== Drosophila melanogaster Dmel\CG5903 MICOS complex subunit ==

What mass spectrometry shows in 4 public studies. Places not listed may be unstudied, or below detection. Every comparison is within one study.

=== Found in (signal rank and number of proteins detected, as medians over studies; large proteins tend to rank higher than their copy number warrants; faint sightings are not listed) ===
* flight muscle; no. 260 of 2200 (1 study)
* head; no. 560 of 3800 (1 study)

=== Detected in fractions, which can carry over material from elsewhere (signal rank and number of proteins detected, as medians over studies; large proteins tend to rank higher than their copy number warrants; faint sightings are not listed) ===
* Kc167 cells, nucleus; no. 390 of 3600 (1 study)

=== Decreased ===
* salm knockdown vs wild type — indirect flight muscles of adult Drosophila melanogaster — 2.5x (n=2)

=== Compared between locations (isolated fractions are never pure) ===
* jump muscle vs flight muscle — Drosophila melanogaster — 7.2x lower (n=2)